TUF1, Elongation factor Tu, Candida albicans

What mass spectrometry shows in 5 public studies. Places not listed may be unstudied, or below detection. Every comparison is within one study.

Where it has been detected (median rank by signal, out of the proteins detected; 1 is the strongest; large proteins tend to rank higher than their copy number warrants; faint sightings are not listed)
cultured cells: no. 210 of 3600 (3 studies, 140 to 210)
bone marrow-derived macrophages (Mus musculus with Candida albicans): no. 540 of 9300 (1 study)

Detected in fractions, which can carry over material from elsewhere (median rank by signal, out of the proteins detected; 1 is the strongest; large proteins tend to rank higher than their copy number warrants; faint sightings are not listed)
cultured cells, mitochondria: no. 23 of 2000 (1 study)